## Probable arginine--tRNA ligase, mitochondrial (RARS2), Homo sapiens (entries 1 to 226 of 452)

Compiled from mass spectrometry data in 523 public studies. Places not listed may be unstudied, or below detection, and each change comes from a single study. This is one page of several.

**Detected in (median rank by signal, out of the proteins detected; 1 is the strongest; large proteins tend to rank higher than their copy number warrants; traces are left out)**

* THP-1 macrophages (Homo sapiens with Vaccinia virus)	#1100 of 7200 (1 study)
* oocytes	#600 of 1900 (1 study)
* fibroblasts (Homo sapiens with Human betaherpesvirus 5)	#1200 of 6900 (1 study)
* HFFF2 cells	#1200 of 6700 (1 study)
* testis	#1100 of 5700 (1 study)
* bronchial epithelial cells	#970 of 3700 (1 study)
* H1299 cells	#1500 of 7300 (3 studies, 520 to 2400)
* iPSC-derived midbrain progenitor cells	#1500 of 6700 (1 study)
* mesangial cells	#1600 of 6800 (1 study)
* proximal tubular epithelial cells	#1500 of 6400 (1 study)
* germinal vesicle oocytes	#1500 of 6000 (1 study)
* myocardium	#1500 of 6000 (1 study)
* HFFF2 cells (Homo sapiens with Human betaherpesvirus 5)	#1600 of 6800 (1 study)
* MEL202 R625G-DEG cells	#1900 of 7900 (1 study)
* kidney tubular epithelial cells	#2000 of 9200 (1 study)
* exocrine pancreas parenchyma	#1700 of 5900 (1 study)
* NCI-H660 cells	#2100 of 9500 (1 study)
* N/TERT-1 keratinocytes	#1800 of 6900 (1 study)
* foreskin fibroblasts	#1900 of 7200 (1 study)
* SU.86.86 cells	#2100 of 7900 (1 study)
* heart	#1500 of 4400 (1 study)
* patient-derived tumoroids	#1900 of 6600 (1 study)
* HMy2.C1R cells	#2100 of 7700 (1 study)
* colorectal cancer organoids	#2000 of 6300 (2 studies, 1500 to 2400)
* HFFF-TERT fibroblasts (Homo sapiens with Human betaherpesvirus 5)	#2100 of 7000 (2 studies, 1800 to 2300)
* SNU-423 cells	#2000 of 6600 (1 study)
* iPSC-derived dopaminergic neurons	#2300 of 8800 (1 study)
* SNU-C5 cells (Homo sapiens with Escherichia coli)	#2400 of 9100 (1 study)
* MUTZ-3 cells	#1700 of 4200 (1 study)
* D283 Med cells	#2500 of 9600 (1 study)
* osteoblasts	#2200 of 7100 (1 study)
* KM12L4a cells	#2000 of 5600 (1 study)
* CD4+ T cells	#2300 of 7700 (1 study)
* giant cell tumor of bone cells	#2200 of 7000 (1 study)
* HT-1080 cells	#2400 of 8500 (2 studies, 2400 to 2500)
* bone marrow mesenchymal stem cells	#2000 of 5500 (2 studies, 1800 to 2100)
* bone marrow plasma cells	#2000 of 5900 (1 study)
* HEK293 Flp-In cells	#2400 of 8400 (1 study)
* GSC456 glioblastoma stem cells	#2200 of 7000 (1 study)
* Tig120 fibroblasts	#1600 of 3500 (1 study)
* HFFF-TERT fibroblasts (Homo sapiens with human cytomegalovirus)	#2000 of 5800 (1 study)
* Hep3B2.1-7 cells	#2200 of 6600 (1 study)
* mesenchymal stem cells	#1800 of 4500 (2 studies, 1700 to 1900)
* SNU-C5 cells	#2400 of 8000 (1 study)
* SW1463 cells	#2500 of 8600 (1 study)
* cervical squamous cell carcinoma cells	#2200 of 6300 (1 study)
* glioma stem cells	#2300 of 7000 (3 studies, 2000 to 4100)
* H460 cells	#2200 of 6500 (1 study)
* valve interstitial cells	#2400 of 7600 (1 study)
* embryoid bodies	#2400 of 7200 (1 study)
* HCT-15 cells	#2100 of 5400 (1 study)
* MDA-MB-468 cells	#2300 of 6700 (3 studies, 1800 to 3500)
* osteosarcoma cells	#2400 of 7100 (1 study)
* MFM223 and MDA-MB-231 cells	#2400 of 6900 (1 study)
* pericytes	#2300 of 6500 (1 study)
* 2-cell embryo	#2300 of 6100 (1 study)
* cultured adipocytes	#2200 of 6000 (1 study)
* Flp-In T-REx 293 cells	#2700 of 8300 (1 study)
* OVCAR-3 cells	#2700 of 8700 (2 studies, 2400 to 3100)
* OCI-Ly1 cells	#2600 of 7900 (1 study)
* glioblastoma stem cells	#1400 of 2500 (1 study)
* NCI-H1568 cells	#2500 of 7200 (1 study)
* BT-474 cells	#2300 of 6100 (3 studies, 1800 to 3300)
* cancer-associated fibroblasts	#2400 of 6700 (2 studies, 1700 to 3100)
* HepaRG cells	#1400 of 2400 (1 study)
* MCF7 and T47D cells	#2600 of 7400 (1 study)
* Huh7 cells (Homo sapiens with MERS coronavirus)	#2500 of 6900 (1 study)
* dermal fibroblasts	#2400 of 6200 (4 studies, 2100 to 3500)
* BT-20 cells	#2700 of 8100 (1 study)
* ARPE-19 cells	#2800 of 8300 (1 study)
* T24 cells	#2700 of 7700 (2 studies, 1800 to 3600)
* Hs 578T cells	#2400 of 5800 (1 study)
* gastric cancer cell lines	#2700 of 7500 (1 study)
* NALM-6 cells	#2800 of 8100 (1 study)
* Huh7 cells (Homo sapiens with SARS coronavirus)	#2500 of 6500 (1 study)
* monocyte-derived macrophages	#2500 of 6300 (2 studies, 1500 to 3600)
* induced hepatocytes	#2400 of 5900 (1 study)
* colorectal tumor	#3200 of 10000 (1 study)
* exocrine pancreas	#2500 of 5800 (2 studies, 1300 to 3600)
* Mast97 cells	#3000 of 8700 (1 study)
* GP2d cells	#2600 of 6200 (1 study)
* OECM-1 cells	#2600 of 6700 (1 study)
* KBM-7 cells	#2800 of 7500 (1 study)
* LGG275 astrocytoma cells	#2400 of 5300 (1 study)
* PSN1 cells	#3100 of 8900 (1 study)
* KYSE-270 cells	#3000 of 8300 (1 study)
* meninges	#1600 of 2400 (1 study)
* prostate tumor orthograft (Homo sapiens with Mus musculus)	#1800 of 3000 (1 study)
* SUM159PT cells	#2500 of 6000 (4 studies, 2100 to 4500)
* adrenal gland	#2700 of 6900 (2 studies, 2100 to 3300)
* SaOS-2 cells	#2700 of 7000 (1 study)
* KCNR cells	#3100 of 8700 (1 study)
* OVCAR-8 cells	#2600 of 6300 (2 studies, 2000 to 3300)
* bone marrow stromal stem cells	#2000 of 3700 (1 study)
* iPSC-derived endothelial cells	#2700 of 6700 (1 study)
* adipocytes	#2000 of 3700 (2 studies, 1900 to 2100)
* A549 cells (Homo sapiens with Human adenovirus C serotype 5)	#2500 of 5600 (1 study)
* organotypic epidermis	#2700 of 6700 (1 study)
* gingival fibroblasts (Homo sapiens with Human alphaherpesvirus 1)	#2400 of 5200 (1 study)
* PANC-1 cells	#2800 of 7200 (4 studies, 2200 to 3500)
* HFFF-TERT fibroblasts (Homo sapiens with Vaccinia virus)	#2800 of 6900 (2 studies, 2500 to 3100)
* MCF10A cells	#2800 of 7200 (5 studies, 2300 to 3600)
* IMR-90 cells	#2900 of 7500 (1 study)
* breast tumor	#2800 of 6700 (1 study)
* WaGa cells (Homo sapiens with Merkel cell polyomavirus)	#2200 of 4200 (1 study)
* MIA PaCa-2 cells	#2700 of 6100 (7 studies, 1500 to 3200)
* K029A cells	#2800 of 6600 (1 study)
* PEO1 cells	#2700 of 6300 (1 study)
* Kasumi-1 cells	#2300 of 4500 (1 study)
* temporal artery	#2200 of 4200 (1 study)
* HFFF-TERT fibroblasts	#2800 of 6900 (2 studies, 2500 to 3200)
* pancreatic islets	#2600 of 5800 (2 studies, 2000 to 3200)
* A375 cells	#3100 of 8500 (2 studies, 1800 to 4500)
* HepAD38 cells	#2300 of 4400 (1 study)
* limbal epithelial stem cells	#2200 of 4100 (1 study)
* iPS cells	#2300 of 4300 (3 studies, 2000 to 4400)
* RH36 cells	#2300 of 4300 (1 study)
* HepG2 cells	#2900 of 7200 (15 studies, middle half 2600 to 3400)
* HL-60 cells	#2600 of 5600 (2 studies, 2500 to 2700)
* T47D cells	#2600 of 5600 (1 study)
* bladder cancer cell lines	#2400 of 4900 (1 study)
* HSMM-C3 cells	#2200 of 4100 (1 study)
* occipital artery	#2300 of 4200 (1 study)
* U937 cells	#2900 of 6800 (2 studies, 2800 to 3000)
* lymphoma cell lines	#3400 of 9100 (1 study)
* skeletal muscle myotubes	#2000 of 3300 (1 study)
* MDA-MB-231-LM2 cells	#2600 of 5600 (1 study)
* aortic smooth muscle cells	#2600 of 5300 (1 study)
* skin fibroblasts	#3000 of 7300 (2 studies, 2300 to 3700)
* peripheral blood mononuclear cells	#2600 of 5500 (2 studies, 1600 to 3600)
* RD cells	#3100 of 7700 (2 studies, 2200 to 4100)
* pericytes (Homo sapiens with Human immunodeficiency virus 1 with Severe acute respiratory syndrome coronavirus 2)	#2900 of 6500 (1 study)
* VCaP cells	#2800 of 6300 (2 studies, 2600 to 3000)
* MRC-5 cells (Homo sapiens with Simian adenovirus Y25 with Severe acute respiratory syndrome coronavirus 2)	#2700 of 5900 (1 study)
* DLD-1 cells	#3400 of 8900 (3 studies, 3000 to 3700)
* pericytes (Homo sapiens with Severe acute respiratory syndrome coronavirus 2)	#2900 of 6500 (1 study)
* cardiac organoids	#2900 of 6600 (1 study)
* ovarian clear cell carcinoma cells	#2800 of 6100 (1 study)
* KM12SM cells	#2900 of 6700 (1 study)
* MAST109 cells	#3400 of 8700 (1 study)
* SW620 cells	#3000 of 6800 (3 studies, 1300 to 4000)
* fibroblasts	#3100 of 7300 (3 studies, 1600 to 3700)
* anterior lens capsule	#2700 of 5500 (1 study)
* C3A cells	#2100 of 3400 (1 study)
* urothelial cells (Homo sapiens with BK polyomavirus)	#3100 of 7500 (1 study)
* MRC-5 cells	#2800 of 5900 (1 study)
* RKO cells	#3100 of 7000 (5 studies, 1600 to 4600)
* tumor pericytes	#2700 of 5600 (1 study)
* CD4+ CAR-T cells	#2600 of 5100 (1 study)
* K562 cells	#3100 of 6900 (15 studies, middle half 2400 to 3300)
* renal proximal tubular epithelial cells (Homo sapiens with BK polyomavirus)	#3200 of 7500 (1 study)
* Huh7 cells (Homo sapiens with Severe acute respiratory syndrome coronavirus 2)	#3200 of 7600 (1 study)
* A549 cells (Homo sapiens with Influenza A virus)	#3500 of 8800 (2 studies, 2200 to 4800)
* Huh7 cells	#3200 of 7500 (8 studies, middle half 3000 to 3400)
* OV231 cells	#3200 of 7200 (1 study)
* iPSC-derived neural cells	#3400 of 8300 (1 study)
* NCI-H929 cells	#3500 of 8500 (1 study)
* fibroblasts (Homo sapiens with human cytomegalovirus)	#3100 of 6600 (1 study)
* urothelial cells	#3300 of 7500 (1 study)
* BT-549 cells	#3200 of 7200 (2 studies, 2500 to 4000)
* HT-29 cells	#3300 of 7500 (5 studies, 2300 to 4100)
* pancreatic cancer cells	#3000 of 6300 (3 studies, 1600 to 3400)
* HFF-1 cells	#3200 of 7200 (2 studies, 2800 to 3700)
* SK-MEL-28 cells	#4000 of 11000 (1 study)
* blastocyst	#2900 of 5800 (1 study)
* cultured cancer cells	#3500 of 8300 (1 study)
* hCMEC/D3 cells	#2200 of 3200 (1 study)
* astrocytes	#2900 of 5600 (1 study)
* SK-OV-3 cells	#2700 of 4900 (2 studies, 2200 to 3100)
* induced neurons	#3300 of 7600 (3 studies, 2900 to 3700)
* peripheral blood AML blasts	#2900 of 5500 (1 study)
* HPAC cells	#3000 of 6100 (1 study)
* renal proximal tubular epithelial cells	#3400 of 7500 (1 study)
* subcutaneous adipose tissue	#2400 of 3900 (1 study)
* SNU-387 cells	#3100 of 6300 (2 studies, 2500 to 3700)
* hepatocytes	#2800 of 5100 (3 studies, 2600 to 3500)
* 22Rv1 cells	#3200 of 6700 (3 studies, 2700 to 3300)
* SK-BR-3 cells	#2900 of 5600 (1 study)
* SW480 cells	#3400 of 7400 (6 studies, 2400 to 4100)
* kidney tubulointerstitium	#3300 of 6800 (1 study)
* hepatic stellate cells	#3200 of 6400 (1 study)
* TT cells	#3600 of 8100 (1 study)
* KM12C cells	#3300 of 6800 (1 study)
* HEK293T cells	#3400 of 7200 (19 studies, middle half 3000 to 4100)
* Ishikawa cells	#3300 of 6800 (1 study)
* U1 cells (Homo sapiens with Human immunodeficiency virus 1)	#3200 of 6400 (1 study)
* placenta barrier model	#3400 of 7000 (1 study)
* SK-MEL-2 cells	#3300 of 6600 (1 study)
* keratinocytes	#2600 of 4000 (1 study)
* Calu-3 cells	#3500 of 7400 (2 studies, 3200 to 3800)
* Calu-3 cells (Homo sapiens with Severe acute respiratory syndrome coronavirus 2)	#3500 of 7400 (3 studies, 2400 to 3700)
* hTERT RPE-1 cells	#3600 of 7800 (2 studies, 3400 to 3800)
* THP-1 cells	#3200 of 6000 (9 studies, middle half 2700 to 3400)
* iPSC-derived retinal pigment epithelium	#3500 of 7600 (1 study)
* induced pluripotent stem cells	#3600 of 7700 (14 studies, middle half 3000 to 4200)
* cancer cell lines	#3400 of 6900 (2 studies, 2700 to 4100)
* HAP1 cells	#3400 of 7100 (10 studies, middle half 2800 to 3900)
* COR-L24 cells	#3800 of 8500 (1 study)
* WM239A cells	#3500 of 7200 (1 study)
* HPNE cells	#2900 of 4900 (1 study)
* hESC-derived organoids	#3500 of 7200 (1 study)
* AsPC-1 cells	#3400 of 6700 (1 study)
* T cells	#3000 of 5400 (1 study)
* 1BR3-hTERT cells	#3500 of 7400 (1 study)
* Ewing sarcoma xenograft tumors (Homo sapiens with Mus musculus)	#3100 of 5600 (1 study)
* HaCaT cells	#3800 of 8400 (3 studies, 3300 to 4700)
* iPSC-derived cardiac cells	#3400 of 6800 (1 study)
* U-87 MG cells	#3700 of 7900 (2 studies, 3000 to 4300)
* Ramos cells	#3400 of 6700 (2 studies, 2600 to 4200)
* TIG-3 cells	#3400 of 6700 (1 study)
* T-REx-293 cells	#3900 of 8900 (1 study)
* kidney cortex	#3300 of 6200 (1 study)
* U251 cells	#3400 of 6600 (2 studies, 1900 to 4900)
* A2780 cells	#3600 of 7600 (2 studies, 3400 to 3900)
* neural stem cells	#3900 of 8400 (2 studies, 3600 to 4100)
* MCF7 cells	#3400 of 6500 (14 studies, middle half 2900 to 3900)
* Caco-2 cells (Homo sapiens with Severe acute respiratory syndrome coronavirus 2)	#3400 of 6300 (2 studies, 3000 to 3700)
* KURAMOCHI cells	#3000 of 5100 (1 study)
* SW1990 cells	#3600 of 7000 (1 study)
* HaCaT cells (Homo sapiens with Human alphaherpesvirus 1)	#3200 of 5800 (1 study)
* THP-1 macrophages	#3200 of 5500 (5 studies, 1200 to 3800)
* astrocytes (Homo sapiens with Severe acute respiratory syndrome coronavirus 2)	#3200 of 5600 (1 study)
* astrocytes (Homo sapiens with Human immunodeficiency virus 1 with Severe acute respiratory syndrome coronavirus 2)	#3200 of 5600 (1 study)
* DAOY cells	#3300 of 5900 (2 studies, 2700 to 3900)
* articular chondrocytes	#3600 of 7200 (1 study)
* HCT116 cells	#3800 of 7600 (10 studies, middle half 3400 to 4100)